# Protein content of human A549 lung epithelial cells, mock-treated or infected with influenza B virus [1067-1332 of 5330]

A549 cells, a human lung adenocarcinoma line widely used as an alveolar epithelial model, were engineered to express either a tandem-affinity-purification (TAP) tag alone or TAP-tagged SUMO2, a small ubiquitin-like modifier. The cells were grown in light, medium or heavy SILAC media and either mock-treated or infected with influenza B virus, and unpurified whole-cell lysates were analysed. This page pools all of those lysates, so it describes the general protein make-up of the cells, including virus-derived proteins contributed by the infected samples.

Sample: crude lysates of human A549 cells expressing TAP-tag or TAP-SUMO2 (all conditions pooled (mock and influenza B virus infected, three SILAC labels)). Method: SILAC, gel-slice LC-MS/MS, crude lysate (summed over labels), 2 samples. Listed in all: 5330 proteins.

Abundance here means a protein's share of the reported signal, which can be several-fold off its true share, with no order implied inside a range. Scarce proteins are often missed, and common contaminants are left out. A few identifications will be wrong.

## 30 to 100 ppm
gene	accession	protein
ACOT7	O00154	Cytosolic acyl coenzyme A thioester hydrolase
ADH5	P11766	Alcohol dehydrogenase class-3
AGK	Q53H12	Acylglycerol kinase, mitochondrial
AK3	Q9UIJ7	GTP:AMP phosphotransferase AK3, mitochondrial
ALCAM	Q13740	CD166 antigen
ALDH16A1	Q8IZ83	Aldehyde dehydrogenase family 16 member A1
AP1M1	Q9BXS5	AP-1 complex subunit mu-1
AP2M1	Q96CW1	AP-2 complex subunit mu
AQR	O60306	RNA helicase aquarius
ARL1	P40616	ADP-ribosylation factor-like protein 1
ARL3	P36405	ADP-ribosylation factor-like protein 3
ARPC3	O15145	Actin-related protein 2/3 complex subunit 3
ARPC5	O15511	Actin-related protein 2/3 complex subunit 5
ASCC3	Q8N3C0	Activating signal cointegrator 1 complex subunit 3
ATP6V1B2	P21281	V-type proton ATPase subunit B, brain isoform
ATXN10	Q9UBB4	Ataxin-10
BAG6	P46379	Large proline-rich protein BAG6
BCCIP	Q9P287	BRCA2 and CDKN1A-interacting protein
BCLAF1	Q9NYF8	Bcl-2-associated transcription factor 1
BIRC6	Q9NR09	Dual E2 ubiquitin-conjugating enzyme/E3 ubiquitin-protein ligase BIRC6
BRIX1	Q8TDN6	Ribosome biogenesis protein BRX1 homolog
CAT	P04040	Catalase
CCDC47	Q96A33	PAT complex subunit CCDC47
CD109	Q6YHK3	CD109 antigen
CDC37	Q16543	Hsp90 co-chaperone Cdc37
CDH2	P19022	Cadherin-2
CEBPZ	Q03701	CCAAT/enhancer-binding protein zeta
CHCHD3	Q9NX63	MICOS complex subunit MIC19
CMPK1	P30085	UMP-CMP kinase
CNN2	Q99439	Calponin-2
COASY	Q13057	Bifunctional coenzyme A synthase
COPG2	Q9UBF2	Coatomer subunit gamma-2
COPS2	P61201	COP9 signalosome complex subunit 2
COPS3	Q9UNS2	COP9 signalosome complex subunit 3
COPS4	Q9BT78	COP9 signalosome complex subunit 4
COPZ1	P61923	Coatomer subunit zeta-1
CORO1B	Q9BR76	Coronin-1B
COX4I1	P13073	Cytochrome c oxidase subunit 4 isoform 1, mitochondrial
CPNE1	Q99829	Copine-1
CPPED1	Q9BRF8	Serine/threonine-protein phosphatase CPPED1
CPSF1	Q10570	Cleavage and polyadenylation specificity factor subunit 1
CPSF6	Q16630	Cleavage and polyadenylation specificity factor subunit 6
CRIP2	P52943	Cysteine-rich protein 2
CROCC	Q5TZA2	Rootletin
CUL1	Q13616	Cullin-1
DARS2	Q6PI48	Aspartate--tRNA ligase, mitochondrial
DDX18	Q9NVP1	ATP-dependent RNA helicase DDX18
DDX19A/DDX19B	Q9NUU7	ATP-dependent RNA helicase DDX19A
DDX23	Q9BUQ8	Probable ATP-dependent RNA helicase DDX23
DDX39A	O00148	ATP-dependent RNA helicase DDX39A
DHFR	P00374	Dihydrofolate reductase
DHRS7	Q9Y394	Dehydrogenase/reductase SDR family member 7
DHX36	Q9H2U1	ATP-dependent DNA/RNA helicase DHX36
DIABLO	Q9NR28	Diablo IAP-binding mitochondrial protein
DIS3	Q9Y2L1	Exosome complex exonuclease RRP44
DKC1	O60832	H/ACA ribonucleoprotein complex subunit DKC1
DNAJB1	P25685	DnaJ homolog subfamily B member 1
DNAJC13	O75165	DnaJ homolog subfamily C member 13
DNM2	P50570	Dynamin-2
DPM1	O60762	Dolichol-phosphate mannosyltransferase subunit 1
DRG1	Q9Y295	Developmentally-regulated GTP-binding protein 1
DSG2	Q14126	Desmoglein-2
DUT	P33316	Deoxyuridine 5'-triphosphate nucleotidohydrolase, mitochondrial
DYNC1I2	Q13409	Cytoplasmic dynein 1 intermediate chain 2
EIF3H	O15372	Eukaryotic translation initiation factor 3 subunit H
EIF3J	O75822	Eukaryotic translation initiation factor 3 subunit J
EIF4E	P06730	Eukaryotic translation initiation factor 4E
ELP1	O95163	Elongator complex protein 1
EMC1	Q8N766	ER membrane protein complex subunit 1
ENAH	Q8N8S7	Protein enabled homolog
ENO2	P09104	Gamma-enolase
EPB41L1	Q9H4G0	Band 4.1-like protein 1
EPS8L2	Q9H6S3	Epidermal growth factor receptor kinase substrate 8-like protein 2
ERO1A	Q96HE7	ERO1-like protein alpha
ERP44	Q9BS26	Endoplasmic reticulum resident protein 44
EWSR1	Q01844	RNA-binding protein EWS
FERMT2	Q96AC1	Fermitin family homolog 2
FH	P07954	Fumarate hydratase, mitochondrial
FOCAD	Q5VW36	Focadhesin
FTL	P02792	Ferritin light chain
FTSJ3	Q8IY81	pre-rRNA 2'-O-ribose RNA methyltransferase FTSJ3
FXR1	P51114	RNA-binding protein FXR1
FXR2	P51116	RNA-binding protein FXR2
GALK1	P51570	Galactokinase
GBE1	Q04446	1,4-alpha-glucan-branching enzyme
GCLM	P48507	Glutamate--cysteine ligase regulatory subunit
GDI1	P31150	Rab GDP dissociation inhibitor alpha
GET3	O43681	ATPase GET3
GMFB	P60983	Glia maturation factor beta
GNPNAT1	Q96EK6	Glucosamine 6-phosphate N-acetyltransferase
GOLGA4	Q13439	Golgin subfamily A member 4
GRB2	P62993	Growth factor receptor-bound protein 2
GRPEL1	Q9HAV7	GrpE protein homolog 1, mitochondrial
GRSF1	Q12849	G-rich sequence factor 1
GRWD1	Q9BQ67	Glutamate-rich WD repeat-containing protein 1
GSN	P06396	Gelsolin
GSS	P48637	Glutathione synthetase
GSTK1	Q9Y2Q3	Glutathione S-transferase kappa 1
GTF3C1	Q12789	General transcription factor 3C polypeptide 1
GTPBP4	Q9BZE4	GTP-binding protein 4
HADH	Q16836	Hydroxyacyl-coenzyme A dehydrogenase, mitochondrial
HAT1	O14929	Histone acetyltransferase type B catalytic subunit
HDAC1	Q13547	Histone deacetylase 1
HMGB2	P26583	High mobility group protein B2
HPGD	P15428	15-hydroxyprostaglandin dehydrogenase [NAD(+)]
HSDL2	Q6YN16	Hydroxysteroid dehydrogenase-like protein 2
HSPA14	Q0VDF9	Heat shock 70 kDa protein 14
HSPA4L	O95757	Heat shock 70 kDa protein 4L
IAH1	Q2TAA2	Isoamyl acetate-hydrolyzing esterase 1 homolog
IDI1	Q13907	Isopentenyl-diphosphate Delta-isomerase 1
IGF2BP3	O00425	Insulin-like growth factor 2 mRNA-binding protein 3
IL18	Q14116	Interleukin-18
IQGAP3	Q86VI3	Ras GTPase-activating-like protein IQGAP3
ISG15	P05161	Ubiquitin-like protein ISG15
ITPA	Q9BY32	Inosine triphosphate pyrophosphatase
KIFC1	Q9BW19	Kinesin-like protein KIFC1
KPNA1	P52294	Importin subunit alpha-5
KPNA6/KPNA5	O60684	Importin subunit alpha-7
LBR	Q14739	Delta(14)-sterol reductase LBR
LETM1	O95202	Mitochondrial proton/calcium exchanger protein
LMCD1	Q9NZU5	LIM and cysteine-rich domains protein 1
LUC7L2/FMC1	Q9Y383	Putative RNA-binding protein Luc7-like 2
LYPLA1	O75608	Acyl-protein thioesterase 1
MCTS1	Q9ULC4	Malignant T-cell-amplified sequence 1
MEMO1	Q9Y316	Protein MEMO1
MLEC	Q14165	Malectin
MMS19	Q96T76	MMS19 nucleotide excision repair protein homolog
MON2	Q7Z3U7	Protein MON2 homolog
MRPL37	Q9BZE1	Large ribosomal subunit protein mL37
MRPL46	Q9H2W6	Large ribosomal subunit protein mL46
MRTO4	Q9UKD2	mRNA turnover protein 4 homolog
MTDH	Q86UE4	Protein LYRIC
MTHFD2	P13995	Bifunctional methylenetetrahydrofolate dehydrogenase/cyclohydrolase, mitochondrial
MTX2	O75431	Metaxin-2
MYH14	Q7Z406	Myosin-14
MYLK2	Q9H1R3	Myosin light chain kinase 2, skeletal/cardiac muscle
NAA10	P41227	N-alpha-acetyltransferase 10
NAA25	Q14CX7	N-alpha-acetyltransferase 25, NatB auxiliary subunit
NAE1	Q13564	NEDD8-activating enzyme E1 regulatory subunit
NCAPH	Q15003	Condensin complex subunit 2
NOC2L	Q9Y3T9	Nucleolar complex protein 2 homolog
NOL6	Q9H6R4	Nucleolar protein 6
NOMO2/NOMO3	Q5JPE7	BOS complex subunit NOMO2
NPLOC4	Q8TAT6	Nuclear protein localization protein 4 homolog
NSDHL	Q15738	Sterol-4-alpha-carboxylate 3-dehydrogenase, decarboxylating
NUBP2	Q9Y5Y2	Cytosolic Fe-S cluster assembly factor NUBP2
NUP153	P49790	Nuclear pore complex protein Nup153
NUP188	Q5SRE5	Nucleoporin NUP188
NUP98	P52948	Nuclear pore complex protein Nup98-Nup96
OGA	O60502	Protein O-GlcNAcase
OSBP	P22059	Oxysterol-binding protein 1
OVCA2	Q8WZ82	Esterase OVCA2
PAK2	Q13177	Serine/threonine-protein kinase PAK 2
PBDC1	Q9BVG4	Protein PBDC1
PC	P11498	Pyruvate carboxylase, mitochondrial
PCYOX1	Q9UHG3	Prenylcysteine oxidase 1
PDAP1	Q13442	28 kDa heat- and acid-stable phosphoprotein
PDCD6	O75340	Programmed cell death protein 6
PDS5A	Q29RF7	Sister chromatid cohesion protein PDS5 homolog A
PDXDC1	Q6P996	Pyridoxal-dependent decarboxylase domain-containing protein 1
PES1	O00541	Pescadillo homolog
PFN1	P07737	Profilin-1
PGP	A6NDG6	Glycerol-3-phosphate phosphatase
PGRMC2	O15173	Membrane-associated progesterone receptor component 2
PIR	O00625	Pirin
PITPNA	Q00169	Phosphatidylinositol transfer protein alpha isoform
PKN2	Q16513	Serine/threonine-protein kinase N2
PLA2G4A	P47712	Cytosolic phospholipase A2
PNN	Q9H307	Pinin
POLR1A	O95602	DNA-directed RNA polymerase I subunit RPA1
POLR2B	P30876	DNA-directed RNA polymerase II subunit RPB2
POP1	Q99575	Ribonucleases P/MRP protein subunit POP1
PPP1R12A	O14974	Protein phosphatase 1 regulatory subunit 12A
PPP2R2A	P63151	Serine/threonine-protein phosphatase 2A 55 kDa regulatory subunit B alpha isoform
PPP5C	P53041	Serine/threonine-protein phosphatase 5
PPP6R3	Q5H9R7	Serine/threonine-protein phosphatase 6 regulatory subunit 3
PRP4K	Q13523	Serine/threonine-protein kinase PRP4 homolog
PRPF4	O43172	U4/U6 small nuclear ribonucleoprotein Prp4
PSMB4	P28070	Proteasome subunit beta type-4
PSMD9	O00233	26S proteasome non-ATPase regulatory subunit 9
PSME4	Q14997	Proteasome activator complex subunit 4
PSPC1	Q8WXF1	Paraspeckle component 1
PTBP3	O95758	Polypyrimidine tract-binding protein 3
PTRH2	Q9Y3E5	Peptidyl-tRNA hydrolase 2, mitochondrial
PXN	P49023	Paxillin
RAB18	Q9NP72	Ras-related protein Rab-18
RBM28	Q9NW13	RNA-binding protein 28
RBM4	Q9BWF3	RNA-binding protein 4
RDH11	Q8TC12	Retinol dehydrogenase 11
REEP5	Q00765	Receptor expression-enhancing protein 5
RIF1	Q5UIP0	Telomere-associated protein RIF1
RPA1	P27694	Replication protein A 70 kDa DNA-binding subunit
RPL30	P62888	Large ribosomal subunit protein eL30
RPS15A	I3L246	40S ribosomal protein S15a
SCO1	O75880	Protein SCO1 homolog, mitochondrial
SDHB	P21912	Succinate dehydrogenase [ubiquinone] iron-sulfur subunit, mitochondrial
SEC61A1	P61619	Protein transport protein Sec61 subunit alpha isoform 1
SF1	Q15637	Splicing factor 1
SGTA	O43765	Small glutamine-rich tetratricopeptide repeat-containing protein alpha
SH3KBP1	Q96B97	SH3 domain-containing kinase-binding protein 1
SKIC8	Q9GZS3	Superkiller complex protein 8
SLC12A2	P55011	Solute carrier family 12 member 2
SLC2A1	P11166	Solute carrier family 2, facilitated glucose transporter member 1
SMARCA5	O60264	SWI/SNF-related matrix-associated actin-dependent regulator of chromatin subfamily A member 5
SMARCC2	Q8TAQ2	SWI/SNF complex subunit SMARCC2
SNW1	Q13573	SNW domain-containing protein 1
SNX5	Q9Y5X3	Sorting nexin-5
SORD	Q00796	Sorbitol dehydrogenase
SPCS2	Q15005	Signal peptidase complex subunit 2
SQSTM1	Q13501	Sequestosome-1
SRP54	P61011	Signal recognition particle subunit SRP54
SRSF10	O75494	Serine/arginine-rich splicing factor 10
SRSF6	Q13247	Serine/arginine-rich splicing factor 6
SRSF9	Q13242	Serine/arginine-rich splicing factor 9
SSR1	P43307	Translocon-associated protein subunit alpha
STAU1	O95793	Double-stranded RNA-binding protein Staufen homolog 1
STMN1	P16949	Stathmin
STOM	P27105	Stomatin
STT3B	Q8TCJ2	Dolichyl-diphosphooligosaccharide--protein glycosyltransferase subunit STT3B
SUCLG1	P53597	Succinate--CoA ligase [ADP/GDP-forming] subunit alpha, mitochondrial
SUPT6H	Q7KZ85	Transcription elongation factor SPT6
TAGLN	Q01995	Transgelin
TBCE	Q15813	Tubulin-specific chaperone E
TBL3	Q12788	Transducin beta-like protein 3
TCEA1	P23193	Transcription elongation factor A protein 1
TCOF1	Q13428	Treacle protein
TEX10	Q9NXF1	Testis-expressed protein 10
THOP1	P52888	Thimet oligopeptidase
TIAL1	Q01085	Nucleolysin TIAR
TIMM50	Q3ZCQ8	Mitochondrial import inner membrane translocase subunit TIM50
TIPRL	O75663	TIP41-like protein
TK1	P04183	Thymidine kinase, cytosolic
TKFC	Q3LXA3	Triokinase/FMN cyclase
TMCO1	Q9UM00	Calcium load-activated calcium channel
TMEM43	Q9BTV4	Transmembrane protein 43
TOMM22	Q9NS69	Mitochondrial import receptor subunit TOM22 homolog
TRA2B	P62995	Transformer-2 protein homolog beta
TRIP12	Q14669	E3 ubiquitin-protein ligase TRIP12
TRIP13	Q15645	Pachytene checkpoint protein 2 homolog
TRRAP	Q9Y4A5	Transformation/transcription domain-associated protein
TSNAX	Q99598	Translin-associated protein X
TST	Q16762	Thiosulfate sulfurtransferase
TWF1	Q12792	Twinfilin-1
TWF2	Q6IBS0	Twinfilin-2
UACA	Q9BZF9	Uveal autoantigen with coiled-coil domains and ankyrin repeats
UBA6	A0AVT1	Ubiquitin-like modifier-activating enzyme 6
UBE2K	P61086	Ubiquitin-conjugating enzyme E2 K
UBE2O	Q9C0C9	(E3-independent) E2 ubiquitin-conjugating enzyme
UBQLN1	Q9UMX0	Ubiquilin-1
UBR5	O95071	E3 ubiquitin-protein ligase UBR5
UBTF	P17480	Nucleolar transcription factor 1
URB1	O60287	Nucleolar pre-ribosomal-associated protein 1
USP10	Q14694	Ubiquitin carboxyl-terminal hydrolase 10
USP15	Q9Y4E8	Ubiquitin carboxyl-terminal hydrolase 15
VAPA	Q9P0L0	Vesicle-associated membrane protein-associated protein A
VAPB	O95292	Vesicle-associated membrane protein-associated protein B/C
VBP1	P61758	Prefoldin subunit 3
WASHC4	Q2M389	WASH complex subunit 4
WASHC5	Q12768	WASH complex subunit 5
XPOT	O43592	Exportin-T
YBX3	P16989	Y-box-binding protein 3
YLPM1	P49750	YLP motif-containing protein 1
ZC3H7A	Q8IWR0	Zinc finger CCCH domain-containing protein 7A
ZFR	Q96KR1	Zinc finger RNA-binding protein
ZNF185	O15231	Zinc finger protein 185
ZNF207	O43670	BUB3-interacting and GLEBS motif-containing protein ZNF207